Title: Riox2 (Ribosomal oxygenase 2) in Mus musculus [Q8CD15]

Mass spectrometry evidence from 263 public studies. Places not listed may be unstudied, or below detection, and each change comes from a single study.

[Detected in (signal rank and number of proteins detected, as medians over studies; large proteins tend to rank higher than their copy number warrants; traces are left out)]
  spinal cord macrophages: no. 720 of 8400 (1 study)
  immortalized macrophages: no. 600 of 4900 (1 study)
  blood myeloid cells: no. 860 of 6000 (1 study)
  CGR8 cells: no. 890 of 6000 (1 study)
  Th17 cells: no. 840 of 4600 (2 studies, 800 to 880)
  spermatocytes: no. 1000 of 7000 (1 study)
  T-cell blasts: no. 810 of 4100 (1 study)
  MH22a cells: no. 1000 of 6300 (1 study)
  activated splenocytes: no. 930 of 5000 (1 study)
  induced regulatory T cells: no. 840 of 3800 (1 study)
  cancer-associated fibroblasts: no. 1000 of 5500 (1 study)
  CD8+ T cells: no. 1200 of 6500 (15 studies, middle half 950 to 1500)
  bone marrow inflammatory monocytes: no. 1200 of 6700 (1 study)
  cytotoxic T cells: no. 1300 of 6600 (5 studies, 1200 to 1900)
  naive CD8+ T cells: no. 1100 of 4700 (2 studies, 870 to 1300)
  Th2 cells: no. 1400 of 7200 (2 studies, 1200 to 1500)
  γδT17 cells: no. 1400 of 6100 (1 study)
  BMA3.1A7 cells: no. 1300 of 5500 (1 study)
  CD4+ T cells: no. 1500 of 7100 (7 studies, 1200 to 2800)
  spermatogonia: no. 1400 of 5900 (2 studies, 1200 to 1700)
  Ba/F3 cells: no. 1400 of 5300 (2 studies, 1200 to 1600)
  blood progenitor cells: no. 1800 of 8300 (1 study)
  activated CD4+ T cells: no. 1300 of 4600 (2 studies, 1100 to 1600)
  BV-2 cells: no. 1500 of 6200 (3 studies, 1300 to 2600)
  spleen T cells: no. 1200 of 3300 (1 study)
  activated B cells: no. 1800 of 7800 (2 studies, 1600 to 2100)
  mini-oocytes: no. 1600 of 6000 (1 study)
  gastruloids: no. 1500 of 5000 (1 study)
  testis: no. 1900 of 8400 (3 studies, 1300 to 4300)
  spleen B cells: no. 1600 of 5900 (2 studies, 1600 to 1700)
  leukemia stem cells: no. 1800 of 6100 (2 studies, 1700 to 1800)
  activated T cells: no. 1100 of 2300 (1 study)
  kidney medullary cells: no. 1500 of 4200 (1 study)
  E0771 cells: no. 1800 of 6000 (1 study)
  lymph node T cells: no. 2000 of 7000 (1 study)
  retinal progenitor cells: no. 1600 of 4700 (1 study)
  pancreatic cancer organoids: no. 1800 of 5100 (1 study)
  B16-F10 cells: no. 2100 of 7400 (1 study)
  natural killer cells: no. 1700 of 4600 (2 studies, 1200 to 2200)
  ML-1 cells: no. 2100 of 7000 (1 study)
  immortalized bone marrow-derived macrophages: no. 1800 of 5100 (3 studies, 1700 to 1900)
  marginal zone B cells: no. 1800 of 4900 (1 study)
  splenic marginal zone B cells: no. 1800 of 4900 (1 study)
  hematopoietic progenitor cells: no. 2200 of 6600 (1 study)
  preMegE bone marrow progenitors: no. 1800 of 4200 (1 study)
  preCFU-E bone marrow progenitors: no. 1800 of 4400 (1 study)
  neuroblastoma tumor: no. 2600 of 8200 (2 studies, 2400 to 2800)
  embryonic stem cells: no. 2000 of 5000 (24 studies, middle half 1500 to 2800)
  AML cells: no. 2200 of 5600 (1 study)
  B cells: no. 2300 of 6000 (3 studies, 1700 to 2300)
  splenic red pulp macrophages: no. 2400 of 6400 (1 study)
  hepatocytes: no. 2500 of 7100 (2 studies, 1900 to 3100)
  T cells: no. 2300 of 6100 (3 studies, 1500 to 2700)
  granulosa cells: no. 1700 of 3200 (1 study)
  colon epithelium (Mus musculus with Citrobacter rodentium): no. 2400 of 6300 (1 study)
  LLC cells: no. 2200 of 5500 (1 study)
  neural stem cells: no. 2400 of 6000 (2 studies, 2100 to 2600)
  thymus: no. 2700 of 7800 (3 studies, 2400 to 3100)
  colon: no. 2900 of 8800 (3 studies, 2800 to 4800)
  bone marrow pro/pre-B cells: no. 2000 of 4200 (1 study)
  embryonic fibroblasts: no. 2500 of 6600 (16 studies, middle half 2000 to 3400)
  IMG microglial cells: no. 2700 of 7700 (2 studies, 2400 to 3100)
  somites: no. 2700 of 7500 (1 study)
  colon epithelial cells: no. 2600 of 6800 (3 studies, 1800 to 3900)
  naive CD4+ T cells: no. 2000 of 3800 (3 studies, 1200 to 2800)
  embryo: no. 2500 of 5700 (1 study)
  RAW264.7 cells: no. 2400 of 5300 (3 studies, 2300 to 3300)
  microglia: no. 2600 of 6300 (7 studies, 690 to 6100)
  posterior presomitic mesoderm: no. 2800 of 7400 (1 study)
  J774A.1 cells: no. 2600 of 5900 (1 study)
  fibroblasts: no. 3100 of 7900 (1 study)
  primary myoblasts: no. 2500 of 5000 (2 studies, 2100 to 2900)
  spleen: no. 3000 of 7500 (9 studies, middle half 2500 to 4000)
  pancreatic epithelial cells: no. 2600 of 5400 (1 study)
  muscle stem cells: no. 3000 of 6900 (1 study)
  blastocyst: no. 2500 of 5100 (2 studies, 2500 to 2600)
  N9 microglia: no. 2800 of 6300 (1 study)
  lung adenocarcinoma cells: no. 2700 of 5500 (1 study)
  anterior presomitic mesoderm: no. 3100 of 7500 (1 study)
  head: no. 2800 of 5800 (1 study)
  small intestine: no. 3000 of 6900 (1 study)
  lung tumor: no. 2600 of 5000 (2 studies, 1900 to 3300)
  bone marrow-derived macrophages: no. 3000 of 6300 (5 studies, 2400 to 4300)
  MutuDC cells: no. 3000 of 6400 (1 study)
  Hoxb8 progenitor cells: no. 2600 of 4800 (1 study)
  hepatoma cells: no. 3500 of 8600 (1 study)
  glomeruli: no. 3800 of 9700 (1 study)
  bone marrow: no. 3400 of 7600 (2 studies, 3200 to 3600)
  pancreatic islets: no. 3600 of 8400 (3 studies, 3200 to 4400)
  B16 cells: no. 3000 of 5600 (1 study)
  lineage-negative bone marrow cells: no. 2500 of 4000 (1 study)
  intestinal organoids: no. 2900 of 5300 (2 studies, 2300 to 3500)
  osteoclasts: no. 2400 of 3400 (1 study)
  brown adipose tissue: no. 3200 of 6100 (2 studies, 980 to 5400)
  LM3 cells: no. 3100 of 5800 (1 study)
  KPK cells: no. 2500 of 3700 (1 study)
  pancreatic cancer cells: no. 3400 of 7100 (1 study)
  CLU177 cells: no. 2600 of 4100 (1 study)
  KP-1 cells: no. 2500 of 3600 (1 study)
  bone marrow monocytes: no. 2600 of 4100 (1 study)
  Neuro-2a cells: no. 3600 of 7200 (2 studies, 2600 to 4500)
  Hepa 1-6 cells: no. 3700 of 7800 (1 study)
  bEnd.3 cells: no. 3100 of 5300 (2 studies, 2800 to 3300)
  mIMCD-3 cells: no. 3000 of 5100 (2 studies, 2800 to 3100)
  peritoneal exudate cells: no. 2900 of 4700 (1 study)
  heart left ventricle: no. 3100 of 5100 (2 studies, 2700 to 3500)
  distal colon: no. 3300 of 6000 (1 study)
  pluripotent stem cells: no. 3600 of 7000 (1 study)
  kidney tubules: no. 3500 of 6600 (1 study)
  embryo head: no. 3800 of 7400 (1 study)
  liver: no. 3700 of 7200 (14 studies, middle half 3600 to 3900)
  MEF cells: no. 3200 of 5100 (1 study)
  proximal colon: no. 3500 of 5900 (1 study)
  ileum: no. 3600 of 6100 (1 study)
  diaphragm: no. 3600 of 6100 (1 study)
  liver sinusoidal endothelial cells: no. 3700 of 6500 (1 study)
  ovary: no. 3800 of 6900 (2 studies, 3800 to 3900)
  NSC-34 cells: no. 3800 of 6300 (1 study)
  lung: no. 4200 of 7900 (5 studies, 3200 to 6400)
  heart: no. 3800 of 6200 (2 studies, 3700 to 3800)
  lung fibroblasts: no. 4000 of 7100 (1 study)
  C2C12 cells: no. 3800 of 6100 (2 studies, 3300 to 4300)
  large intestine: no. 4200 of 7300 (1 study)
  kidney: no. 4000 of 6700 (8 studies, middle half 2900 to 4700)
  preosteoclasts: no. 3700 of 5600 (1 study)
  cultured microglia: no. 4100 of 7000 (1 study)
  peritoneal macrophages: no. 4100 of 6800 (1 study)
  MIN6 cells: no. 4500 of 8300 (1 study)
  pancreas: no. 4400 of 7400 (2 studies, 4300 to 4500)
  retina: no. 4400 of 7300 (1 study)
  tenocytes: no. 4200 of 6200 (1 study)
  gonadal white adipocytes: no. 4700 of 7600 (1 study)
  spinal cord stem cell cultures: no. 4700 of 7700 (1 study)
  epididymal white adipose tissue: no. 4500 of 6700 (2 studies, 4000 to 5000)
  intestinal epithelial cells: no. 4700 of 7300 (1 study)
  forearm bone: no. 4400 of 6400 (1 study)
  forebrain: no. 5100 of 7600 (1 study)
  stomach: no. 5100 of 7700 (3 studies, 4800 to 5600)
  brain: no. 6900 of 11000 (1 study)

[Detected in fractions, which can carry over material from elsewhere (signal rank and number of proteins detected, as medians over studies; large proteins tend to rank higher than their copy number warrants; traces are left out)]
  T-cell blasts, exosomes: no. 540 of 3100 (1 study)
  T-cell blasts, T-cell immunological synaptosomes: no. 560 of 3300 (1 study)
  embryonic stem cells, nuclear extract: no. 730 of 3200 (2 studies, 700 to 760)
  embryonic stem cells, nucleus: no. 1300 of 6700 (1 study)
  embryonic stem cells, chromatin: no. 1300 of 6100 (2 studies, 1100 to 1500)

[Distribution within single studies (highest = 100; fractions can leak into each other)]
  microglia 100, BV-2 cells 100, cultured microglia 26

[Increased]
  8-cell embryo vs 4-cell embryo, in mouse oocytes and preimplantation embryos: quantified only in 8-cell (n=3)
  activated vs naive, in primary B cells from mouse lymph nodes: 2.1-fold (n=3)
  TLR9 ligand added vs none, in wild-type B cells stimulated with anti-IgM and anti-CD40, in splenic CD23+ B cells from mice, purified and stimulated in vitro: 1.4-fold (n=4)
  TLR9 ligand added vs none, in Rock1 knockout B cells stimulated with anti-IgM and anti-CD40, in splenic CD23+ B cells from mice, purified and stimulated in vitro: 1.4-fold (n=4)
  anti-IgM + anti-CD40 + IL-4 (40 h) vs naive, in B cells purified from lymph nodes of adult C57BL/6 mice: 1.7-fold (n=3)
  LPS (10 ng/ml, 24 h) vs untreated, in bone marrow-derived macrophages differentiated in vitro with M-CSF from C57BL/6J mice: 1.5-fold (n=4)
  CD3/CD28 activation for 48 h vs non-stimulated, empty vector, in primary CD4+ T cells from mice transduced with an empty vector: 1.5-fold (n=4)
  NAE1 knockout vs wild type, in activated CD8+ T cells from mice: 1.9-fold (n=4)
  wild-type C. rodentium-attached cells (6 dpi) vs uninfected, in EpCAM+ colonic epithelial cells sorted from distal colon of C57BL/6 mice: 1.5-fold (n=3)
  CRM12 C. rodentium-attached cells (6 dpi) vs uninfected, in EpCAM+ colonic epithelial cells sorted from distal colon of C57BL/6 mice: 1.5-fold (n=3)
  48 h of epiblast-like cell induction vs untreated, in mouse embryonic stem cells (E14TG2a) differentiated towards epiblast-like cells: 1.7-fold (n=4)
  72 h of epiblast-like cell induction vs untreated, in mouse embryonic stem cells (E14TG2a) differentiated towards epiblast-like cells: 1.7-fold (n=4)
  CHIR99021 only (PD0325901 withdrawn) for 3 days vs 2iL, in mouse E14Tg2a embryonic stem cells: 2-fold (n=3)
  XO vs XX wild type, in female 1.8 XX mouse embryonic stem cells: 1.9-fold (n=6)
  epiblast-like cells (48 h differentiation) vs naive embryonic stem cells, both wild type, in epiblast-like cells differentiated for 48 h from mouse J1 embryonic stem cells vs naive mouse J1 embryonic stem cells cultured in 2i/LIF: 1.7-fold (n=3)
  LPS (24 h) vs untreated, in wild type cells, in immortalized adult-derived mouse microglial (IMG) cells: 2-fold (n=3)
  LPS (24 h) vs untreated, in Kdm5b knockout cells, in immortalized adult-derived mouse microglial (IMG) cells: 1.8-fold (n=3)
  LPS (12 h) vs untreated, in immortalised bone marrow-derived macrophages (iBMDM) from mice, control sgRNA: 1.5-fold (n=4)
  wild-type Citrobacter rodentium infection vs uninfected, in intestinal epithelial cells isolated from the colon of mice: 1.5-fold (n=2)
  sepsis-associated acute kidney injury vs sepsis without kidney injury, both 24 h after LPS, in kidney of adult male C57BL/6 mice: 1.8-fold (n=6)
  ischemia-reperfusion injury vs sham, both on control diet, in kidney of male mice: 1.6-fold (n=3)
  ischemia-reperfusion injury vs sham, both on methionine-deprived diet, in kidney of male mice: 1.6-fold (n=3)
  LPS (100 ng/ml, 24 h) vs untrained, in macrophages differentiated in culture from mouse Hoxb8 progenitors with M-CSF: 2.1-fold (n=4)
  CpG vs mock, in MutuDC dendritic cell line from mouse: 2.4-fold (n=3)
  siRNA knockdown vs negative control siRNA, in cultured NG2-positive pericytes from mouse skin: 2.2-fold (n=3)
  Pkp2 conditional knockout vs control, in right ventricle of mice: 1.3-fold (n=5)
  round spermatids vs late diplotene spermatocytes, in sorted male germ cells from mouse testis: 30-fold (n=3)
  pathogenic Th2 (TSLP + anti-GITR) vs classical Th2 polarisation, in HDAC1 knockout cells, in in vitro polarised CD4+ T cells from spleen and lymph nodes of mice: 1.5-fold (n=4)

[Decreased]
  Compound 27 Elovl1 inhibitor (5 days) vs vehicle, in cytoplasmic fraction of bone marrow cells from INR leukemic mice co-cultured with bone marrow endothelial cells: 1.8-fold (n=3)
  differentiated enterocyte-like state (Wnt inhibition with IWP-2) vs crypt-like state (Wnt stimulation with CHIR99021), in mini-gut organoids grown from mouse Lgr5+ intestinal stem cells in Matrigel: 2.1-fold (n=3)
  differentiated (Wnt inhibition, IWP-2) vs crypt-like (Wnt stimulation, CHIR99021), in mini-gut organoids grown in Matrigel from mouse Lgr5+ intestinal stem cells: 2-fold (n=3)
  NPLC0393 vs no NPLC0393, both with CCl4, in liver of male C57BL/6 mice: 1.4-fold (n=3)
  450 mOsm/l medium vs 350 mOsm/l control, both at 37 °C, in quiescent primary lung fibroblasts from mice, grown to confluence in culture: 1.3-fold (n=2)
  32 °C vs 37 °C, both in 350 mOsm/l medium, in quiescent primary lung fibroblasts from mice, grown to confluence in culture: 2-fold (n=2)
  postnatal day 5 vs day 2, in oocytes isolated from mouse ovaries: 2.3-fold (n=6)
  beta-cell Vps41 knockout vs floxed control, in pancreatic islets of female mice: 2.3-fold (n=3)
  voluntary wheel running vs sedentary, female mice at ZT16, in quadriceps muscle of young mice: 1.6-fold (n=3)
  zygotene vs leptotene spermatocytes, in sorted male germ cells from mouse testis: 2.7-fold (n=3)
  early diplotene vs late pachytene spermatocytes, in sorted male germ cells from mouse testis: 6.7-fold (n=3)
  cold (5 °C) vs thermoneutral (30 °C), 3 weeks, in subcutaneous white adipose tissue of male C57BL/6J mice: 1.5-fold (n=5)

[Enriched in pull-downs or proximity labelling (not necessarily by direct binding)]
  Klf2 pull-down vs control pull-down, in nuclear extracts of mouse embryonic stem cells incubated with beads: quantified only in Klf2 pull-down (n=2, technical repeats)
  BMAL1 pull-down vs IgG control, ZT10, in chromatin immunoprecipitates from formaldehyde-crosslinked lung of C57BL/6N mice: quantified only in BMAL1 ZT10 (n=3)

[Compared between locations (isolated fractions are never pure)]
  kidney vs brain, in Mus musculus: 1.8-fold higher (n=2)
  kidney vs liver, ZT4, in Mus musculus nuclear extract: 1.6-fold lower (n=3)
  kidney vs liver, ZT7, in Mus musculus nuclear extract: 1.9-fold lower (n=3)
  liver vs brain, in Mus musculus: 1.8-fold higher (n=2)
  lung vs liver, ZT7, in Mus musculus nuclear extract: 2.8-fold lower (n=3)
  lung vs liver, ZT10, in Mus musculus nuclear extract: 1.7-fold lower (n=3)
  exosomes vs parental cell lysate, in Mus musculus T-cell blasts: 3.4-fold higher (n=3)
  TIS vs parental cell lysate, in Mus musculus T-cell blasts: 2.5-fold higher (n=3)

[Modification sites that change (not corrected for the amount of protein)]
  S434 phosphorylation (Q8CD15): HBSS starvation (1 h) vs fed DMEM, in ULK1-re-expressing cells, in ULK1/ULK2 double knockout mouse embryonic fibroblasts: 4.8-fold higher (n=5)